Cricetulus griseus Sulfurtransferase (I79_023362) [G3IHQ7]

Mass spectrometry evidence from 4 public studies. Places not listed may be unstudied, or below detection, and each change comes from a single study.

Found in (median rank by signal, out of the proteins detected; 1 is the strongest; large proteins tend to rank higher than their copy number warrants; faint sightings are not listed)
CHO-K1GS cells | no. 680 of 4700 (1 study)
CHO-K1 cells | no. 1300 of 4400 (3 studies, 1000 to 1400)

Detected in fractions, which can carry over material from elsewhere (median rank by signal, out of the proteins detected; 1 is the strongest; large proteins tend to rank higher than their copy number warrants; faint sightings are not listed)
CHO cells, subcellular fractions pooled | no. 860 of 4600 (1 study)